Sus scrofa Opioid growth factor receptor (OGFR) [A0A287AST1]

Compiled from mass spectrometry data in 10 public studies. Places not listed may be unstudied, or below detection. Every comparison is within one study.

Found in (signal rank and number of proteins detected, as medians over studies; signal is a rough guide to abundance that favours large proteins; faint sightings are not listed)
endometrium [#1500 of 5100 (1 study)]
cecum [#1500 of 3500 (1 study)]
distal colon [#1400 of 3200 (1 study)]
pancreatic ductal organoids [#2300 of 8300 (1 study)]
IPEC-J2 cells [#1200 of 2000 (1 study)]
proximal colon [#1600 of 3500 (1 study)]
lung [#2200 of 6100 (1 study)]
caudate nucleus [#2200 of 5100 (1 study)]
pancreas [#2500 of 6900 (1 study)]
cerebral cortex [#2100 of 4600 (1 study)]
skeletal muscle [#1900 of 3000 (1 study)]
duodenum [#2100 of 3500 (1 study)]
liver [#2800 of 5600 (1 study)]
anterior pituitary cells [#4100 of 6400 (1 study)]

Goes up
Duchenne muscular dystrophy model (DMD exon 52 deletion) vs wild type, in skeletal muscle (tibialis cranialis) of 3.5-month-old pigs: 1.6× (n=3)